== aat, Leucyl/phenylalanyl-tRNA--protein transferase in Zymomonas mobilis ==

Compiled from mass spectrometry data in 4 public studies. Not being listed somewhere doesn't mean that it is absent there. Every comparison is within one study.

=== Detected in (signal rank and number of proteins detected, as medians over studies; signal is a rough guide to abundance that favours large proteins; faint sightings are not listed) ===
cultured cells; #1100 of 1600 (2 studies, 960 to 1200)

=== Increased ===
cellobiose-adapted growth vs glucose growth [cell pellets of Zymomonas mobilis ZM4 expressing Caulobacter crescentus glycosyl hydrolase GH3]: 3.1-fold (n=3)
sucrose-adapted growth vs glucose growth [cell pellets of Zymomonas mobilis ZM4 expressing Caulobacter crescentus glycosyl hydrolase GH3]: 1.6-fold (n=3)
cellobiose-adapted growth vs glucose growth [extracellular fraction (culture supernatant) of Zymomonas mobilis ZM4 expressing Caulobacter crescentus glycosyl hydrolase GH3]: 3.1-fold (n=3)
sucrose-adapted growth vs glucose growth [extracellular fraction (culture supernatant) of Zymomonas mobilis ZM4 expressing Caulobacter crescentus glycosyl hydrolase GH3]: 2.3-fold (n=3)
100% hydrolysate vs minimal medium [Zymomonas mobilis ZM4 cultures grown anaerobically]: 1.8-fold (n=3)